**SAUSA300_1302, Uncharacterized protein SAUSA300_1302 in Staphylococcus aureus [Q2FH29]**

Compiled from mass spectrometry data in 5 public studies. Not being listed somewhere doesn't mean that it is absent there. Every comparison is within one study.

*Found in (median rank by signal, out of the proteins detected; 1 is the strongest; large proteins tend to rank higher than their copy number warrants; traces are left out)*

cultured cells; no. 700 of 1700 (4 studies, 280 to 730)

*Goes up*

Staphylococcus aureus USA300 LAC wild-type cells grown in TSB | 500 µM 2,2-dipyridyl (6 h) vs untreated | 2× (n=3)
Staphylococcus aureus JE2 (MRSA) cultures grown on agar | growth in milk vs growth on BHI | 1.6× (n=5)

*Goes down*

cells of Staphylococcus aureus USA300 LAC grown in TSB | 6 h vs 3 h of growth | 1.8× (n=4)
cells of Staphylococcus aureus USA300 LAC grown in TSB | 16 h vs 3 h of growth | 3.6× (n=4)
secreted proteins from Staphylococcus aureus USA300 LAC cultures grown in TSB | 6 h vs 3 h of growth | 2.3× (n=4)